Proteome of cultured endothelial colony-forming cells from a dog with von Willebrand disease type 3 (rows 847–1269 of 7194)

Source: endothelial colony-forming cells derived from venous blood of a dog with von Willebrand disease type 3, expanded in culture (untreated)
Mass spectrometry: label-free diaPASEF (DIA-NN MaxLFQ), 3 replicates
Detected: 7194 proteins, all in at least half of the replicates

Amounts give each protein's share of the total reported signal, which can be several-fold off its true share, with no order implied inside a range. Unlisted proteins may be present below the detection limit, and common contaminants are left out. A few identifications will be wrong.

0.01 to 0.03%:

| gene name | protein |
| --- | --- |
| A0A8C0M0B2 | Huntingtin |
| A0A8C0MKY1 | Hypoxanthine phosphoribosyltransferase |
| A0A8C0NY81 | Calcium load-activated calcium channel |
| A0A8C0QGC9 | Small ribosomal subunit protein uS14 |
| A0A8C0SYY0 | Gastric triacylglycerol lipase |
| A0A8C0T0M1 | Pyruvate dehydrogenase E1 component subunit alpha |
| A0A8C0TBI6 | Inositol monophosphatase 1 |
| ABCF2 | ATP-binding cassette sub-family F member 2 |
| ACAA2 | Acetyl-CoA acyltransferase 2 |
| ACADM | Medium-chain specific acyl-CoA dehydrogenase, mitochondrial |
| ACADVL | Very long-chain specific acyl-CoA dehydrogenase, mitochondrial |
| ACAT1 | Acetyl-CoA acetyltransferase, mitochondrial |
| ACKR1 | Atypical chemokine receptor 1 |
| ACOT9 | Acyl-CoA thioesterase 9 |
| ACTL6A | Actin-like protein 6A |
| ACTR1A | Beta-centractin |
| AIMP1 | Aminoacyl tRNA synthetase complex interacting multifunctional protein 1 |
| AIMP2 | Aminoacyl tRNA synthase complex-interacting multifunctional protein 2 |
| AK4 | Adenylate kinase 4, mitochondrial |
| AKR1E2 | 1,5-anhydro-D-fructose reductase |
| AMPD3 | AMP deaminase |
| ANXA4 | Annexin |
| AP1B1 | AP complex subunit beta |
| AP2A2 | AP-2 complex subunit alpha |
| AP2M1 | AP-2 complex subunit mu |
| AP2S1 | AP complex subunit sigma |
| ARAF | non-specific serine/threonine protein kinase |
| ARHGAP17 | Rho GTPase-activating protein 17 |
| ARHGAP6 | Rho GTPase-activating protein 36 |
| ARL3 | ADP-ribosylation factor-like protein 3 |
| ARPC5L | Actin-related protein 2/3 complex subunit 5 |
| ARPIN | Arpin |
| ASAP1 | ArfGAP with SH3 domain, ankyrin repeat and PH domain 1 |
| ASNS | Asparagine synthetase [glutamine-hydrolyzing] |
| ASPH | Aspartyl/asparaginyl beta-hydroxylase |
| ATP2A2 | Calcium-transporting ATPase |
| ATP2B4 | Calcium-transporting ATPase |
| ATP5F1D | ATP synthase F(1) complex subunit delta, mitochondrial |
| ATP5MJ | ATP synthase membrane subunit j |
| ATP5MK | ATP synthase membrane subunit k |
| ATXN2L | Ataxin 2 like |
| BCKDHB | 2-oxoisovalerate dehydrogenase subunit beta, mitochondrial |
| BICRA | BRD4 interacting chromatin remodeling complex associated protein |
| BNIP1 | BCL2 interacting protein 1 |
| BSG | Basigin |
| BTF3 | Transcription factor BTF3 |
| BTF3L4 | Transcription factor BTF3 |
| BZW1 | Basic leucine zipper and W2 domains 1 |
| CACYBP | Calcyclin-binding protein |
| CADM3 | Cell adhesion molecule 3 |
| CALD1 | Caldesmon 1 |
| CAPN1 | Calpain-1 catalytic subunit |
| CARS1 | Cysteine--tRNA ligase, cytoplasmic |
| CAV2 | Caveolin |
| CBR3 | Carbonyl reductase (NADPH) |
| CBX3 | Chromobox 3 |
| CCAR1 | Cell division cycle and apoptosis regulator protein 1 |
| CCAR2 | Cell cycle and apoptosis regulator 2 |
| CCDC22 | Coiled-coil domain-containing protein 22 |
| CCDC6 | Coiled-coil domain containing 6 |
| CD2AP | CD2-associated protein |
| CD59 | MAC-inhibitory protein |
| CD93 | Complement component C1q receptor |
| CDA | Cytidine deaminase |
| CDKAL1 | tRNA-t(6)A37 methylthiotransferase |
| CEP170 | Centrosomal protein of 170 kDa |
| CNN2 | Calponin |
| CNOT1 | CCR4-NOT transcription complex subunit 1 |
| CNPY2 | Canopy FGF signaling regulator 2 |
| COG2 | Conserved oligomeric Golgi complex subunit 2 |
| COL18A1 | Collagen alpha-1(XVIII) chain |
| COL4A2 | Collagen type IV alpha 2 chain |
| COLGALT1 | procollagen galactosyltransferase |
| CORO1B | Coronin |
| COX5A | Cytochrome c oxidase subunit 5A, mitochondrial |
| CPSF6 | Cleavage and polyadenylation specificity factor subunit 6 |
| CPSF7 | Cleavage and polyadenylation specificity factor subunit 7 |
| CPT1A | carnitine O-palmitoyltransferase |
| CRACD | Bifunctional phosphoribosylaminoimidazole carboxylase/phosphoribosylaminoimidazole succinocarboxamide synthetase |
| CSNK2B | Casein kinase II subunit beta |
| CTBP1 | C-terminal-binding protein 1 |
| CTNND1 | Catenin delta 1 |
| CTSA | Carboxypeptidase |
| CUL3 | Cullin-3 |
| CYB5B | Cytochrome b5 |
| CYFIP1 | Cytoplasmic FMR1-interacting protein |
| CYRIB | CYFIP related Rac1 interactor B |
| DARS1 | Aspartate--tRNA ligase, cytoplasmic |
| DAZAP1 | DAZ-associated protein 1 |
| DBNL | Drebrin-like protein |
| DCTN1 | Dynactin subunit 1 |
| DDT | D-dopachrome decarboxylase |
| DDX46 | Probable ATP-dependent RNA helicase DDX46 |
| DDX5 | Probable ATP-dependent RNA helicase DDX5 |
| DEK | Protein DEK |
| DERA | Deoxyribose-phosphate aldolase |
| DGKA | Diacylglycerol kinase |
| DHFR | Dihydrofolate reductase |
| DIP2A | Disco interacting A |
| DLA12 | DLA class I alpha chain |
| DLAT | Acetyltransferase component of pyruvate dehydrogenase complex |
| DNAJB11 | DnaJ homolog subfamily B member 11 |
| DPP7 | Dipeptidyl peptidase 2 |
| DYNC1I2 | Cytoplasmic dynein 1 intermediate chain 2 |
| DYNC1LI2 | Dynein light intermediate chain |
| DYNLL2 | Dynein light chain |
| ECHS1 | Enoyl-CoA hydratase, mitochondrial |
| EFTUD2 | 116 kDa U5 small nuclear ribonucleoprotein component |
| EIF2S1 | Eukaryotic translation initiation factor 2 subunit 1 |
| EIF3B | Eukaryotic translation initiation factor 3 subunit B |
| EIF3E | Eukaryotic translation initiation factor 3 subunit E |
| EIF3G | Eukaryotic translation initiation factor 3 subunit G |
| EIF3J | Eukaryotic translation initiation factor 3 subunit J |
| EIF3K | Eukaryotic translation initiation factor 3 subunit K |
| EIF4ENIF1 | Eukaryotic translation initiation factor 4E nuclear import factor 1 |
| EIF4G3 | Eukaryotic translation initiation factor 4 gamma 3 |
| EIF5 | Eukaryotic translation initiation factor 5 |
| EMC7 | Endoplasmic reticulum membrane protein complex subunit 7 |
| EMG1 | 18S rRNA (pseudouridine(1248)-N1)-methyltransferase |
| EMID1 | RNA-binding protein EWS |
| EML2 | EMAP like 2 |
| ENDOD1 | Endonuclease domain containing 1 |
| ENTPD1 | Ectonucleoside triphosphate diphosphohydrolase 1 |
| ERCC2 | General transcription and DNA repair factor IIH helicase subunit XPD |
| ERGIC1 | Endoplasmic reticulum-Golgi intermediate compartment protein |
| ERO1A | ERO1-like protein alpha |
| ERP29 | Endoplasmic reticulum resident protein 29 |
| ESAM | Endothelial cell adhesion molecule |
| ESD | S-formylglutathione hydrolase |
| ESYT1 | Extended synaptotagmin-1 |
| ETF1 | Eukaryotic peptide chain release factor subunit 1 |
| ETFA | Electron transfer flavoprotein subunit alpha |
| EXOC4 | Exocyst complex component Sec8 |
| FAM120A | Family with sequence similarity 120 member A |
| FH | Fumarate hydratase, mitochondrial |
| FHOD1 | Formin homology 2 domain containing 1 |
| FKBP11 | peptidylprolyl isomerase |
| FKBP3 | peptidylprolyl isomerase |
| FKBP4 | peptidylprolyl isomerase |
| FLII | Protein flightless-1 homolog |
| FLOT2 | Flotillin |
| FOXK1 | Forkhead box protein K1 |
| FUCA1 | Alpha-L-fucosidase |
| GALK2 | N-acetylgalactosamine kinase |
| GBE1 | 1,4-alpha-glucan-branching enzyme |
| GCAT | 2-amino-3-ketobutyrate coenzyme A ligase, mitochondrial |
| GET3 | Guided entry of tail-anchored proteins factor 3, ATPase |
| GLG1 | Golgi apparatus protein 1 |
| GLOD4 | Glyoxalase domain-containing protein 4 |
| GLRX3 | Glutaredoxin-3 |
| GLS | glutaminase |
| GNA13 | G protein subunit alpha 13 |
| GORASP2 | Golgi reassembly stacking protein 2 |
| GOT1 | Aspartate aminotransferase |
| GPD2 | Glycerol-3-phosphate dehydrogenase |
| GSTO1 | Glutathione S-transferase omega |
| GTF2I | General transcription factor II-I |
| GTPBP4 | Nucleolar GTP-binding protein 1 |
| GUSB | Beta-glucuronidase |
| GYS1 | Glycogen [starch] synthase |
| HADH | Hydroxyacyl-coenzyme A dehydrogenase, mitochondrial |
| HCLS1 | Hematopoietic lineage cell-specific protein |
| HDGF | Heparin binding growth factor |
| HEATR5A | HEAT repeat-containing protein 5A |
| HERC4 | Probable E3 ubiquitin-protein ligase HERC4 |
| HK1 | hexokinase |
| HMGB2 | High mobility group protein B2 |
| HNRNPH2 | Heteroous nuclear ribonucleoprotein H2 |
| HPRT1 | Hypoxanthine phosphoribosyltransferase |
| HSD17B10 | 3-hydroxyacyl-CoA dehydrogenase type-2 |
| HSDL2 | Hydroxysteroid dehydrogenase-like protein 2 |
| HSPG2 | Basement membrane-specific heparan sulfate proteoglycan core protein |
| HUWE1 | E3 ubiquitin-protein ligase HUWE1 |
| IARS2 | Isoleucine--tRNA ligase, mitochondrial |
| ICAM1 | Intercellular adhesion molecule 1 |
| ICAM2 | Intercellular adhesion molecule 2 |
| IDH2 | Isocitrate dehydrogenase |
| IDH3A | Isocitrate dehydrogenase |
| IGF2BP3 | Insulin like growth factor 2 mRNA binding protein 3 |
| ILVBL | 2-hydroxyacyl-CoA lyase 2 |
| ITGA2 | Integrin alpha-2 |
| ITGA3 | Integrin subunit alpha 3 |
| ITGB4 | Integrin beta |
| JUP | Junction plakoglobin |
| KDR | Vascular endothelial growth factor receptor 2 |
| KHSRP | Far upstream element-binding protein 2 |
| KIF2C | Kinesin-like protein |
| KIF5B | Kinesin-like protein |
| KPNA4 | Importin subunit alpha |
| KRAS | small monomeric GTPase |
| LAP3 | Cytosol aminopeptidase |
| LIMCH1 | LIM and calponin homology domains 1 |
| LOC100687756 | Transformer-2 protein homolog beta |
| LOC100856583 | Serine/threonine-protein kinase SMG1 |
| LOC102152879 | Proteasome subunit alpha type-1 |
| LOC102155463 | Coatomer subunit zeta |
| LOC102156116 | Nucleoside diphosphate kinase |
| LOC119866572 | Eukaryotic translation initiation factor 4E |
| LOC119868749 | Eukaryotic translation initiation factor 2 subunit 3 |
| LOC119870425 | Histone-binding protein RBBP4-like N-terminal domain-containing protein |
| LOC119875957 | Pantetheinase |
| LOC119876769 | Ubiquitin conjugating enzyme E2 D1 |
| LOC119877428 | Ferritin |
| LOC119878065 | Proteolipid protein 2 |
| LOC119879505 | Pyruvate dehydrogenase E1 component subunit beta |
| LRRC57 | Leucine-rich repeat-containing protein 57 |
| LSM4 | U6 snRNA-associated Sm-like protein LSm4 |
| LTA4H | Leukotriene A(4) hydrolase |
| LYN | Tyrosine-protein kinase |
| LYPLA2 | palmitoyl-protein hydrolase |
| MANF | Mesencephalic astrocyte derived neurotrophic factor |
| MAPK3 | Mitogen-activated protein kinase |
| MB21D2 | Nucleotidyltransferase MB21D2 |
| MBNL1 | Muscleblind like splicing regulator 1 |
| MCM4 | DNA replication licensing factor MCM4 |
| MED15 | Mediator of RNA polymerase II transcription subunit 15 |
| METTL3 | mRNA m(6)A methyltransferase |
| MLST8 | Target of rapamycin complex subunit LST8 |
| MNDA | Myeloid cell nuclear differentiation antigen |
| MSH6 | DNA mismatch repair protein |
| MSRB3 | Peptide-methionine (R)-S-oxide reductase |
| MTAP | S-methyl-5'-thioadenosine phosphorylase |
| MYADM | Myeloid associated differentiation marker |
| MYBBP1A | MYB binding protein 1a |
| NAALAD2 | N-acetylated-alpha-linked acidic dipeptidase 2 |
| NAGA | Alpha-galactosidase |
| NARS1 | Asparagine--tRNA ligase, cytoplasmic |
| NASP | Nuclear autoantigenic sperm protein |
| NDUFA4 | Cytochrome c oxidase subunit NDUFA4 |
| NDUFAB1 | Acyl carrier protein |
| NDUFB10 | NADH dehydrogenase [ubiquinone] 1 beta subcomplex subunit 10 |
| NDUFC2 | NADH dehydrogenase [ubiquinone] 1 subunit C2 |
| NDUFS3 | NADH dehydrogenase [ubiquinone] iron-sulfur protein 3, mitochondrial |
| NDUFV1 | NADH dehydrogenase [ubiquinone] flavoprotein 1, mitochondrial |
| NDUFV2 | NADH dehydrogenase [ubiquinone] flavoprotein 2, mitochondrial |
| NEK7 | NEK6-subfamily protein kinase |
| NFKB1 | Nuclear factor NF-kappa-B p105 subunit |
| NHLRC3 | NHL repeat-containing protein 3 |
| NOTCH1 | Neurogenic locus notch homolog protein 1 |
| NPEPPS | Aminopeptidase |
| NSUN2 | tRNA (cytosine(34)-C(5))-methyltransferase |
| NUCKS1 | Nuclear casein kinase and cyclin dependent kinase substrate 1 |
| NUDT21 | Cleavage and polyadenylation specificity factor subunit 5 |
| OR | NADPH--cytochrome P450 reductase |
| OTUB1 | Ubiquitin thioesterase |
| P4HA2 | procollagen-proline 4-dioxygenase |
| PAFAH1B1 | Platelet-activating factor acetylhydrolase IB subunit alpha |
| PAK2 | non-specific serine/threonine protein kinase |
| PANK4 | 4'-phosphopantetheine phosphatase |
| PAPOLA | Poly(A) polymerase |
| PAPST1 | Adenosine 3'-phospho 5'-phosphosulfate transporter 1 |
| PARP1 | Poly [ADP-ribose] polymerase |
| PCMT1 | Protein-L-isoaspartate O-methyltransferase |
| PCNA | DNA sliding clamp PCNA |
| PCYOX1 | Prenylcysteine oxidase 1 |
| PDAP1 | PDGFA associated protein 1 |
| PDCD11 | Protein RRP5 homolog |
| PDCD6 | Programmed cell death protein 6 |
| PDIA5 | Protein disulfide-isomerase A5 |
| PDXDC1 | Pyridoxal-dependent decarboxylase domain-containing protein 1 |
| PES1 | Pescadillo homolog |
| PFDN4 | Prefoldin subunit 4 |
| PFKL | ATP-dependent 6-phosphofructokinase |
| PGLS | 6-phosphogluconolactonase |
| PGM1 | Phosphoglucomutase-1 |
| PGRMC2 | Membrane-associated progesterone receptor component 1 |
| PI4KB | Phosphatidylinositol 4-kinase beta |
| PICALM | Phosphatidylinositol-binding clathrin assembly protein |
| PLCD1 | Phosphoinositide phospholipase C |
| PLIN3 | Perilipin |
| PLOD1 | Procollagen-lysine,2-oxoglutarate 5-dioxygenase 1 |
| PML | Protein PML |
| PNPT1 | Polyribonucleotide nucleotidyltransferase 1, mitochondrial |
| POLR2A | DNA-directed RNA polymerase subunit |
| PON2 | Paraoxonase |
| PPFIBP1 | PPFIA binding protein 1 |
| PPP2CB | Serine/threonine-protein phosphatase |
| PPP2R5D | Serine/threonine-protein phosphatase 2A 56 kDa regulatory subunit |
| PPP3CA | Serine/threonine-protein phosphatase |
| PPP3R1 | Protein phosphatase 3 regulatory subunit B, alpha |
| PRDX4 | thioredoxin-dependent peroxiredoxin |
| PREP | Prolyl endopeptidase |
| PRPS1 | Ribose-phosphate pyrophosphokinase 1 |
| PSMA3 | Proteasome subunit alpha type |
| PSMA4 | Proteasome subunit alpha type |
| PSMB2 | Proteasome subunit beta |
| PSMB3 | Proteasome subunit beta |
| PSMB5 | Proteasome subunit beta |
| PSMB6 | Proteasome subunit beta |
| PSMC1 | 26S proteasome regulatory subunit 4 |
| PSMC5 | 26S proteasome regulatory subunit 8 |
| PSMD1 | 26S proteasome non-ATPase regulatory subunit 1 |
| PSMD12 | 26S proteasome non-ATPase regulatory subunit 12 |
| PSMD2 | 26S proteasome non-ATPase regulatory subunit 2 |
| PSMD3 | 26S proteasome non-ATPase regulatory subunit 3 |
| PSMD4 | 26S proteasome non-ATPase regulatory subunit 4 |
| PSMD6 | 26S proteasome non-ATPase regulatory subunit 6 |
| PSMD7 | 26S proteasome non-ATPase regulatory subunit 7 |
| PSME1 | Proteasome activator complex subunit 1 |
| PTCD3 | Small ribosomal subunit protein mS39 |
| PTPA | Serine/threonine-protein phosphatase 2A activator |
| PTPN23 | Tyrosine-protein phosphatase non-receptor type 23 |
| PYGL | Alpha-1,4 glucan phosphorylase |
| QSER1 | Glutamine and serine rich 1 |
| RAB1B | small monomeric GTPase |
| RAB2B | RAB2B, member RAS onco family |
| RAB35 | Ras-related protein Rab-35 |
| RAB3B | Ras-related protein Rab-3 |
| RAB6A | RAB6A, member RAS onco family |
| RAB8A | Ras-related protein SEC4 |
| RABGGTA | Geranylgeranyl transferase type-2 subunit alpha |
| RALY | RALY heteroous nuclear ribonucleoprotein |
| RAP1A | small monomeric GTPase |
| RARS1 | Arginine--tRNA ligase, cytoplasmic |
| RASIP1 | Ras-interacting protein 1 |
| RBM14 | RNA-binding protein 14 |
| RBM19 | Probable RNA-binding protein 19 |
| RDX | Radixin |
| RHOC | Ras homolog family member C |
| RIDA | 2-iminobutanoate/2-iminopropanoate deaminase |
| RPL35A | Large ribosomal subunit protein eL33 |
| RPL37A | Large ribosomal subunit protein eL43 |
| RPS15 | 40S ribosomal protein S15 |
| RPS19BP1 | Active regulator of SIRT1 |
| RRP12 | Ribosomal RNA processing 12 homolog |
| RTCA | RNA 3'-terminal phosphate cyclase |
| RTCB | RNA-splicing ligase RtcB homolog |
| RTN3 | Reticulon |
| RTRAF | RNA transcription, translation and transport factor protein |
| SAFB | Scaffold attachment factor B |
| SARS1 | Serine--tRNA ligase, cytoplasmic |
| SBDS | Ribosome maturation protein SBDS |
| SCAF11 | SR-related CTD associated factor 11 |
| SCFD2 | Sec1 family domain containing 2 |
| SDHB | Succinate dehydrogenase [ubiquinone] iron-sulfur subunit, mitochondrial |
| SEC11A | Signal peptidase complex catalytic subunit SEC11 |
| SEC13 | Protein SEC13 homolog |
| SEC22B | Vesicle-trafficking protein SEC22b |
| SEC23A | Protein transport protein SEC23 |
| SEC31A | Protein transport protein Sec31A |
| SEC61B | SEC61 translocon subunit beta |
| SEPTIN11 | Septin |
| SEPTIN8 | Septin |
| SERPINB1 | Serpin family B member 1 |
| SF1 | Splicing factor 1 |
| SF3B1 | Splicing factor 3B subunit 1 |
| SFXN3 | Sidoreflexin |
| SGTA | Small glutamine-rich tetratricopeptide repeat-containing protein alpha |
| SHC1 | SHC-transforming protein 1 |
| SHROOM2 | Shroom family member 2 |
| SKIC2 | SKI2 subunit of superkiller complex |
| SLC25A4 | ADP/ATP translocase |
| SLC25A44 | Solute carrier family 25 member 44 |
| SLC27A4 | Arachidonate--CoA ligase |
| SLC4A2 | Anion exchange protein |
| SLK | non-specific serine/threonine protein kinase |
| SMARCC2 | SWI/SNF related BAF chromatin remodeling complex subunit C2 |
| SMC1A | Structural maintenance of chromosomes protein |
| SMC4 | Structural maintenance of chromosomes protein |
| SNCG | Gamma-synuclein |
| SNRNP70 | U1 small nuclear ribonucleoprotein 70 kDa |
| SNRPC | U1 small nuclear ribonucleoprotein C |
| SNRPD2 | Small nuclear ribonucleoprotein Sm D2 |
| SNRPG | Small nuclear ribonucleoprotein G |
| SNTB2 | Beta-2-syntrophin |
| SNX2 | Sorting nexin-2 |
| SOS1 | SOS Ras/Rac guanine nucleotide exchange factor 1 |
| SPAG9 | C-Jun-amino-terminal kinase-interacting protein 4 |
| SPARC | SPARC |
| SPCS1 | Signal peptidase complex subunit 1 |
| SRP72 | Signal recognition particle subunit SRP72 |
| SRSF7 | Serine and arginine rich splicing factor 7 |
| STAB1 | Stabilin 1 |
| STK24 | non-specific serine/threonine protein kinase |
| STRBP | Spermatid perinuclear RNA-binding protein |
| STT3A | Dolichyl-diphosphooligosaccharide--protein glycosyltransferase subunit STT3A |
| SUMO1 | Small ubiquitin-related modifier |
| SYNE2 | Nesprin-2 |
| SYNM | Synemin |
| SYNPO | Synaptopodin |
| TAX1BP3 | Tax1-binding protein 3 |
| TBC1D2 | TBC1 domain family member 2A |
| TBCA | Tubulin-specific chaperone A |
| TBXAS1 | Thromboxane-A synthase |
| TFRC | Transferrin receptor protein 1 |
| THOP1 | Thimet oligopeptidase |
| TJP2 | Tight junction protein 2 |
| TMBIM6 | Bax inhibitor 1 |
| TMED5 | Transmembrane p24 trafficking protein 5 |
| TMED7 | Transmembrane emp24 domain-containing protein 7 |
| TMEM30A | Cell cycle control protein |
| TMX1 | Thioredoxin-related transmembrane protein 1 |
| TMX3 | Protein disulfide-isomerase TMX3 |
| TNPO1 | Transportin-1 |
| TNRC6B | Trinucleotide repeat containing adaptor 6B |
| TOMM22 | Mitochondrial import receptor subunit TOM22 homolog |
| TOP2B | DNA topoisomerase 2 |
| TOP3B | DNA topoisomerase |
| TOR1AIP1 | Torsin-1A-interacting protein 1 |
| TPM2 | Tropomyosin alpha-4 chain |
| TRAPPC13 | Trafficking protein particle complex subunit 13 |
| TRIO | non-specific serine/threonine protein kinase |
| TRIOBP | TRIO and F-actin binding protein |
| U2AF1 | U2 small nuclear RNA auxiliary factor 1 |
| UACA | Uveal autoantigen with coiled-coil domains and ankyrin repeats |
| UBA1 | Ubiquitin-like modifier-activating enzyme 1 |
| UBA2 | SUMO-activating enzyme subunit 2 |
| UBAP2L | Ubiquitin associated protein 2 like |
| UBE2M | NEDD8-conjugating enzyme UBC12 |
| UBE2Q1 | E2 ubiquitin-conjugating enzyme |
| UBL4A | Ubiquitin-like protein 4A |
| UBQLN4 | Ubiquilin-4 |
| USP36 | ubiquitinyl hydrolase 1 |
| VAPB | VAMP associated protein B and C |
| VPS11 | Vacuolar protein sorting-associated protein 11 homolog |
| VPS26A | VPS26 retromer complex component A |
| VPS51 | Vacuolar protein sorting-associated protein 51 homolog |
| WFS1 | Wolframin |
| YARS2 | Tyrosine--tRNA ligase |
| YEATS2 | YEATS domain-containing protein 2 |
| YKT6 | Synaptobrevin homolog YKT6 |
| ZC3H11A | Zinc finger CCCH-type containing 11A |
| ZFR | Zinc finger RNA-binding protein |